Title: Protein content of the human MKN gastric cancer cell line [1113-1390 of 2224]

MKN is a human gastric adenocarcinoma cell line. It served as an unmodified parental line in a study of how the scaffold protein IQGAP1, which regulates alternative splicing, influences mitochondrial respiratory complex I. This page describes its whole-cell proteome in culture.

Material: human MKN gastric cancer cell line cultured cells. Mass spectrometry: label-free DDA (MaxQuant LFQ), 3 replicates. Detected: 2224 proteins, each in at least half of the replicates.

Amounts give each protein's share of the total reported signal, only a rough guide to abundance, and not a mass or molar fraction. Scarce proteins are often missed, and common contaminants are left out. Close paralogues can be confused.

RNPS1 (RNA-binding protein with serine-rich domain 1): 86 ppm; ERH (Enhancer of rudimentary homolog): 86 ppm; ARPC5 (Actin-related protein 2/3 complex subunit 5): 86 ppm; TUBB6 (Tubulin beta-6 chain): 85 ppm; PDS5A (Sister chromatid cohesion protein PDS5 homolog A): 85 ppm; DUT (Deoxyuridine 5'-triphosphate nucleotidohydrolase, mitochondrial): 85 ppm; TMOD3 (Tropomodulin-3): 85 ppm; SRM (Spermidine synthase): 84 ppm; CRK (Adapter molecule crk): 84 ppm; TRIP13 (Pachytene checkpoint protein 2 homolog): 84 ppm; INF2 (Inverted formin-2): 84 ppm; NDUFB10 (NADH dehydrogenase [ubiquinone] 1 beta subcomplex subunit 10): 84 ppm; GTPBP4 (GTP-binding protein 4): 83 ppm; MMS19 (MMS19 nucleotide excision repair protein homolog): 83 ppm; PTGES2 (Prostaglandin E synthase 2): 83 ppm; NUTF2 (Nuclear transport factor 2): 82 ppm; TMCO1 (Calcium load-activated calcium channel): 82 ppm; RRP12 (RRP12-like protein): 82 ppm; KPNA4 (Importin subunit alpha-3): 82 ppm; HMGCS1 (Hydroxymethylglutaryl-CoA synthase, cytoplasmic): 82 ppm; TUBG1/TUBG2 (Tubulin gamma-1 chain): 82 ppm; CMBL (Carboxymethylenebutenolidase homolog): 82 ppm; YKT6 (Synaptobrevin homolog YKT6): 82 ppm; ATP5PD (ATP synthase peripheral stalk subunit d, mitochondrial): 81 ppm; TJP1 (Tight junction protein 1): 81 ppm; JPT1 (Jupiter microtubule associated homolog 1): 81 ppm; SPATS2L (SPATS2-like protein): 81 ppm; AK3 (GTP:AMP phosphotransferase AK3, mitochondrial): 81 ppm.
GTF2F1 (General transcription factor IIF subunit 1): 81 ppm; COX5B (Cytochrome c oxidase subunit 5B, mitochondrial): 81 ppm; SNRPC (U1 small nuclear ribonucleoprotein C): 81 ppm; WBP11 (WW domain-binding protein 11): 80 ppm; PNN (Pinin): 80 ppm; PFKM (ATP-dependent 6-phosphofructokinase, muscle type): 80 ppm; CNPY2 (Protein canopy homolog 2): 80 ppm; DNAJC7 (DnaJ homolog subfamily C member 7): 79 ppm; SNX5 (Sorting nexin-5): 79 ppm; KLC1 (Kinesin light chain 1): 79 ppm; SSBP1 (Single-stranded DNA-binding protein, mitochondrial): 79 ppm; AGMAT (Guanidino acid hydrolase, mitochondrial): 79 ppm; BLMH (Bleomycin hydrolase): 79 ppm; MVD (Diphosphomevalonate decarboxylase): 79 ppm; RPS27L (Ribosomal protein eS27-like): 78 ppm, detected in 2 of 3; FERMT2 (Fermitin family homolog 2): 78 ppm; LPP (Lipoma-preferred partner): 78 ppm; GATM (Glycine amidinotransferase, mitochondrial): 77 ppm; PEPD (Xaa-Pro dipeptidase): 77 ppm; LXN (Latexin): 77 ppm; EIF1AX/EIF1AY (Eukaryotic translation initiation factor 1A, X-chromosomal): 77 ppm; ELOC (Elongin-C): 77 ppm; RPL37A (Large ribosomal subunit protein eL43): 76 ppm, detected in 2 of 3; THOP1 (Thimet oligopeptidase): 76 ppm; SKP1 (S-phase kinase-associated protein 1): 76 ppm; HGD (Homogentisate 1,2-dioxygenase): 76 ppm; TIMM50 (Mitochondrial import inner membrane translocase subunit TIM50): 76 ppm; SH3GL1 (Endophilin-A2): 76 ppm.
MAPK1 (Mitogen-activated protein kinase 1): 76 ppm; EMC1 (ER membrane protein complex subunit 1): 75 ppm; GUSB (Beta-glucuronidase): 75 ppm; PKP3 (Plakophilin-3): 75 ppm; HK1 (Hexokinase-1): 75 ppm; EHD4 (EH domain-containing protein 4): 75 ppm; SON (Protein SON): 75 ppm; ESRP1 (Epithelial splicing regulatory protein 1): 75 ppm; SEPHS1 (Selenide, water dikinase 1): 75 ppm; XPO5 (Exportin-5): 75 ppm; SRSF11 (Serine/arginine-rich splicing factor 11): 75 ppm; GFUS (GDP-L-fucose synthase): 75 ppm; ARPC5L (Actin-related protein 2/3 complex subunit 5-like protein): 75 ppm; CLPX (ATP-dependent clpX-like chaperone, mitochondrial): 75 ppm; RBM12 (RNA-binding protein 12): 75 ppm; HDHD5 (Haloacid dehalogenase-like hydrolase domain-containing 5): 74 ppm; EIF4E (Eukaryotic translation initiation factor 4E): 74 ppm; ILVBL (2-hydroxyacyl-CoA lyase 2): 74 ppm; CLINT1 (Clathrin interactor 1): 74 ppm; PITPNB (Phosphatidylinositol transfer protein beta isoform): 74 ppm; TOP2B (DNA topoisomerase 2-beta): 74 ppm; MBNL1 (Muscleblind-like protein 1): 74 ppm; TACO1 (Translational activator of cytochrome c oxidase 1): 74 ppm; ACAD9 (Complex I assembly factor ACAD9, mitochondrial): 73 ppm; LRRFIP1 (Leucine-rich repeat flightless-interacting protein 1): 73 ppm; TWF2 (Twinfilin-2): 73 ppm; SNRPB2 (U2 small nuclear ribonucleoprotein B''): 73 ppm; DRG1 (Developmentally-regulated GTP-binding protein 1): 73 ppm.
CCAR1 (Cell division cycle and apoptosis regulator protein 1): 73 ppm; MAPRE2 (Microtubule-associated protein RP/EB family member 2): 73 ppm; PYM1 (Partner of Y14 and mago): 73 ppm; ATP5MK (ATP synthase F(0) complex subunit k, mitochondrial): 73 ppm; PMPCA (Mitochondrial-processing peptidase subunit alpha): 73 ppm; TMEM43 (Transmembrane protein 43): 72 ppm; UBTF (Nucleolar transcription factor 1): 72 ppm; LAMTOR1 (Ragulator complex protein LAMTOR1): 72 ppm; CTPS2 (CTP synthase 2): 72 ppm; USP9X (Ubiquitin carboxyl-terminal hydrolase 9X): 72 ppm; AP1M2 (AP-1 complex subunit mu-2): 72 ppm; RFC5 (Replication factor C subunit 5): 72 ppm; TECR (Very-long-chain enoyl-CoA reductase): 72 ppm; PSMD8 (26S proteasome non-ATPase regulatory subunit 8): 72 ppm; EPS8 (Epidermal growth factor receptor kinase substrate 8): 71 ppm; RPA3 (Replication protein A 14 kDa subunit): 71 ppm; RBM4/RBM4B (RNA-binding protein 4): 71 ppm; IMPDH1 (Inosine-5'-monophosphate dehydrogenase 1): 71 ppm; OXSR1 (Serine/threonine-protein kinase OSR1): 71 ppm; NCAPD2 (Condensin complex subunit 1): 71 ppm; S100A6 (Protein S100-A6): 70 ppm, detected in 2 of 3; SLC16A1 (Monocarboxylate transporter 1): 70 ppm; SEC63 (Translocation protein SEC63 homolog): 70 ppm; ARFIP1 (Arfaptin-1): 70 ppm; CNN3 (Calponin-3): 70 ppm; NCKAP1 (Nck-associated protein 1): 70 ppm; ZFR (Zinc finger RNA-binding protein): 70 ppm; PDHA1 (Pyruvate dehydrogenase E1 component subunit alpha, somatic form, mitochondrial): 70 ppm.
SKIC8 (Superkiller complex protein 8): 70 ppm; OVCA2 (Esterase OVCA2): 70 ppm; NPLOC4 (Nuclear protein localization protein 4 homolog): 70 ppm; HEATR1 (HEAT repeat-containing protein 1): 70 ppm; TM9SF3 (Transmembrane 9 superfamily member 3): 69 ppm; SH3KBP1 (SH3 domain-containing kinase-binding protein 1): 69 ppm; EPB41L1 (Band 4.1-like protein 1): 69 ppm; RAD50 (DNA repair protein RAD50): 69 ppm; TIAL1 (Nucleolysin TIAR): 69 ppm; ELAC2 (Zinc phosphodiesterase ELAC protein 2): 69 ppm; NCLN (BOS complex subunit NCLN): 69 ppm; SEC24C (Protein transport protein Sec24C): 68 ppm; LUC7L2/FMC1 (Putative RNA-binding protein Luc7-like 2): 68 ppm; UBE2V2 (Ubiquitin-conjugating enzyme E2 variant 2): 68 ppm; SARG (Specifically androgen-regulated gene protein): 68 ppm; DAD1 (Dolichyl-diphosphooligosaccharide--protein glycosyltransferase subunit DAD1): 68 ppm; SMC1A (Structural maintenance of chromosomes protein 1A): 68 ppm; NDRG1 (Protein NDRG1): 68 ppm; FAH (Fumarylacetoacetase): 68 ppm; FAM162A (Protein FAM162A): 68 ppm; BTF3L4 (Transcription factor BTF3 homolog 4): 67 ppm, detected in 2 of 3; UBFD1 (Ubiquitin domain-containing protein UBFD1): 67 ppm; PPP1R7 (Protein phosphatase 1 regulatory subunit 7): 67 ppm; PRPF40A (Pre-mRNA-processing factor 40 homolog A): 67 ppm; PGRMC2 (Membrane-associated progesterone receptor component 2): 67 ppm; PXN (Paxillin): 67 ppm; RBX1 (E3 ubiquitin-protein ligase RBX1): 67 ppm; PLRG1 (Pleiotropic regulator 1): 67 ppm.
UBA6 (Ubiquitin-like modifier-activating enzyme 6): 67 ppm; MYO1D (Unconventional myosin-Id): 66 ppm; RETSAT (All-trans-retinol 13,14-reductase): 66 ppm; DCTN2 (Dynactin subunit 2): 66 ppm; METAP1 (Methionine aminopeptidase 1): 66 ppm; CUL4A (Cullin-4A): 66 ppm; CENPV (Centromere protein V): 66 ppm; DNAJB1 (DnaJ homolog subfamily B member 1): 65 ppm; UNC45A (Protein unc-45 homolog A): 65 ppm; NUCKS1 (Nuclear ubiquitous casein and cyclin-dependent kinase substrate 1): 65 ppm; UBE2I (SUMO-conjugating enzyme UBC9): 65 ppm; SRRM1 (Serine/arginine repetitive matrix protein 1): 65 ppm; RACGAP1 (Rac GTPase-activating protein 1): 65 ppm; PFDN2 (Prefoldin subunit 2): 65 ppm; AP2A1 (AP-2 complex subunit alpha-1): 65 ppm; CYFIP1 (Cytoplasmic FMR1-interacting protein 1): 65 ppm; EHHADH (Peroxisomal bifunctional enzyme): 65 ppm; DCTD (Deoxycytidylate deaminase): 64 ppm; VPS29 (Vacuolar protein sorting-associated protein 29): 64 ppm; PICALM (Phosphatidylinositol-binding clathrin assembly protein): 64 ppm; RAE1 (mRNA export factor RAE1): 64 ppm; BAZ1B (Tyrosine-protein kinase BAZ1B): 64 ppm; TOR1AIP1 (Torsin-1A-interacting protein 1): 64 ppm; ABHD14B (Putative protein-lysine deacylase ABHD14B): 64 ppm; RPL36AL/RPL36A (Ribosomal protein eL42-like): 64 ppm; ATAD1 (Outer mitochondrial transmembrane helix translocase): 64 ppm; WDR12 (Ribosome biogenesis protein WDR12): 64 ppm; FAM114A1 (Protein NOXP20): 63 ppm.
PCID2 (PCI domain-containing protein 2): 63 ppm; RFC4 (Replication factor C subunit 4): 63 ppm; DNMT1 (DNA (cytosine-5)-methyltransferase 1): 63 ppm; MYO18A (Unconventional myosin-XVIIIa): 63 ppm; TASOR2 (Protein TASOR 2): 63 ppm, detected in 2 of 3; DHCR24 (Delta(24)-sterol reductase): 63 ppm; STAT1 (Signal transducer and activator of transcription 1-alpha/beta): 63 ppm; UFD1 (Ubiquitin recognition factor in ER-associated degradation protein 1): 63 ppm; DNAJC8 (DnaJ homolog subfamily C member 8): 63 ppm; SNRPE (Small nuclear ribonucleoprotein E): 62 ppm, detected in 2 of 3; FHL2 (Four and a half LIM domains protein 2): 62 ppm; AUP1 (Lipid droplet-regulating VLDL assembly factor AUP1): 62 ppm; DDX39A (ATP-dependent RNA helicase DDX39A): 62 ppm; EIF2B1 (Translation initiation factor eIF2B subunit alpha): 62 ppm; TIMM44 (Mitochondrial import inner membrane translocase subunit TIM44): 62 ppm; PGM2L1 (Glucose 1,6-bisphosphate synthase): 62 ppm; PSMF1 (Proteasome inhibitor PI31 subunit): 62 ppm; RPL35 (Large ribosomal subunit protein uL29): 62 ppm; TOMM34 (Mitochondrial import receptor subunit TOM34): 62 ppm; SLC25A11 (Mitochondrial 2-oxoglutarate/malate carrier protein): 62 ppm; COPS4 (COP9 signalosome complex subunit 4): 61 ppm; HMOX2 (Heme oxygenase 2): 61 ppm; PDE12 (2',5'-phosphodiesterase 12): 61 ppm; NDUFS3 (NADH dehydrogenase [ubiquinone] iron-sulfur protein 3, mitochondrial): 61 ppm; PUM3 (Pumilio homolog 3): 61 ppm; ESD (S-formylglutathione hydrolase): 61 ppm; AP3B1 (AP-3 complex subunit beta-1): 61 ppm; TMT1B (Thiol S-methyltransferase TMT1B): 61 ppm.
UQCR10 (Cytochrome b-c1 complex subunit 9): 61 ppm; PCYOX1 (Prenylcysteine oxidase 1): 61 ppm; RAD21 (Double-strand-break repair protein rad21 homolog): 61 ppm; SNW1 (SNW domain-containing protein 1): 61 ppm; SLC27A2 (Long-chain fatty acid transport protein 2): 61 ppm; BPNT1 (3'(2'),5'-bisphosphate nucleotidase 1): 61 ppm; DDX47 (Probable ATP-dependent RNA helicase DDX47): 60 ppm; FLOT2 (Flotillin-2): 60 ppm; FXR1 (RNA-binding protein FXR1): 60 ppm; ITGA2 (Integrin alpha-2): 60 ppm; PPP1R12A (Protein phosphatase 1 regulatory subunit 12A): 60 ppm, detected in 2 of 3; HIP1R (Huntingtin-interacting protein 1-related protein): 60 ppm; MRPL37 (Large ribosomal subunit protein mL37): 60 ppm; PTBP3 (Polypyrimidine tract-binding protein 3): 59 ppm; SCD (Stearoyl-CoA desaturase): 59 ppm; COPS2 (COP9 signalosome complex subunit 2): 59 ppm; AGK (Acylglycerol kinase, mitochondrial): 59 ppm; PRPF6 (Pre-mRNA-processing factor 6): 59 ppm; TKFC (Triokinase/FMN cyclase): 59 ppm; PTGR1 (Prostaglandin reductase 1): 59 ppm; C11orf54 (Ester hydrolase C11orf54): 59 ppm; SEPTIN6 (Septin-6): 59 ppm; TRMT112 (Multifunctional methyltransferase subunit TRM112-like protein): 59 ppm; KIF2A (Kinesin-like protein KIF2A): 59 ppm; PQBP1 (Polyglutamine-binding protein 1): 59 ppm; PSIP1 (PC4 and SFRS1-interacting protein): 59 ppm; G3BP2 (Ras GTPase-activating protein-binding protein 2): 59 ppm; UQCRB (Cytochrome b-c1 complex subunit 7): 59 ppm.
PRPSAP2 (Phosphoribosyl pyrophosphate synthase-associated protein 2): 58 ppm; COPS6 (COP9 signalosome complex subunit 6): 58 ppm; TST (Thiosulfate sulfurtransferase): 58 ppm; MISP (Mitotic interactor and substrate of PLK1): 58 ppm; SMC4 (Structural maintenance of chromosomes protein 4): 58 ppm; PRPF4 (U4/U6 small nuclear ribonucleoprotein Prp4): 58 ppm; TSR1 (Pre-rRNA-processing protein TSR1 homolog): 58 ppm; THUMPD1 (THUMP domain-containing protein 1): 58 ppm; SUCLA2 (Succinate--CoA ligase [ADP-forming] subunit beta, mitochondrial): 58 ppm; NDUFA10 (NADH dehydrogenase [ubiquinone] 1 alpha subcomplex subunit 10, mitochondrial): 58 ppm; H1-0 (Histone H1.0): 57 ppm; FERMT1 (Fermitin family homolog 1): 57 ppm; GLUL (Glutamine synthetase): 57 ppm; KIF23 (Kinesin-like protein KIF23): 57 ppm; PTCD3 (Small ribosomal subunit protein mS39): 57 ppm; NSDHL (Sterol-4-alpha-carboxylate 3-dehydrogenase, decarboxylating): 57 ppm; GLB1 (Beta-galactosidase): 57 ppm; NAA50 (N-alpha-acetyltransferase 50): 57 ppm; CD2AP (CD2-associated protein): 57 ppm; RAD23B (UV excision repair protein RAD23 homolog B): 56 ppm; FAHD2A/FAHD2B (Oxaloacetate tautomerase FAHD2A, mitochondrial): 56 ppm; LUC7L3 (Luc7-like protein 3): 56 ppm; TOMM22 (Mitochondrial import receptor subunit TOM22 homolog): 56 ppm; AKR7A2 (Aflatoxin B1 aldehyde reductase member 2): 56 ppm; SYAP1 (Synapse-associated protein 1): 56 ppm; H1-10 (Histone H1.10): 56 ppm; CPSF7 (Cleavage and polyadenylation specificity factor subunit 7): 56 ppm; ADSL (Adenylosuccinate lyase): 56 ppm.
NEDD8 (Ubiquitin-like protein NEDD8): 56 ppm; THEM6 (Protein THEM6): 55 ppm; SMAP (Small acidic protein): 55 ppm; GFM1 (Elongation factor G, mitochondrial): 55 ppm; CARM1 (Histone-arginine methyltransferase CARM1): 55 ppm; GRSF1 (G-rich sequence factor 1): 55 ppm; RPL7L1 (Ribosomal protein uL30-like): 55 ppm; GNPDA1/GNPDA2 (Glucosamine-6-phosphate deaminase 1): 55 ppm; YARS2 (Tyrosine--tRNA ligase, mitochondrial): 55 ppm; RSU1 (Ras suppressor protein 1): 55 ppm; DLG1 (Disks large homolog 1): 55 ppm; ARHGEF1 (Rho guanine nucleotide exchange factor 1): 55 ppm; TSNAX (Translin-associated protein X): 54 ppm; SCYL1 (N-terminal kinase-like protein): 54 ppm; ZNF326 (DBIRD complex subunit ZNF326): 54 ppm; EPS8L3 (Epidermal growth factor receptor kinase substrate 8-like protein 3): 54 ppm; POLR1C (DNA-directed RNA polymerases I and III subunit RPAC1): 54 ppm; HSP90AB2P (Putative heat shock protein HSP 90-beta 2): 54 ppm; PIGS (GPI-anchor transamidase component PIGS): 54 ppm; ELOVL5 (Very long chain fatty acid elongase 5): 54 ppm; TRNT1 (CCA tRNA nucleotidyltransferase 1, mitochondrial): 54 ppm; LEMD3 (Inner nuclear membrane protein Man1): 54 ppm; PPP4R2 (Serine/threonine-protein phosphatase 4 regulatory subunit 2): 54 ppm; ARL3 (ADP-ribosylation factor-like protein 3): 54 ppm; PRP4K (Serine/threonine-protein kinase PRP4 homolog): 53 ppm; HSPA4L (Heat shock 70 kDa protein 4L): 53 ppm.